I79_014180 Phosphatidylinositol transfer protein alpha isoform in Cricetulus griseus

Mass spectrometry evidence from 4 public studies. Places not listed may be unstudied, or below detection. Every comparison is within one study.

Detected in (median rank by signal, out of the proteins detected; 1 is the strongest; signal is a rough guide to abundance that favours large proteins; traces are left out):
CHO-K1 cells: rank 1200 of 4400 (3 studies, 980 to 1700)
CHO-K1GS cells: rank 2800 of 4700 (1 study)

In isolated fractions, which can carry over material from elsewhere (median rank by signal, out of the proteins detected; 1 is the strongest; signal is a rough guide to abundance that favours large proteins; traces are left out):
CHO cells, culture medium: rank 380 of 1400 (1 study)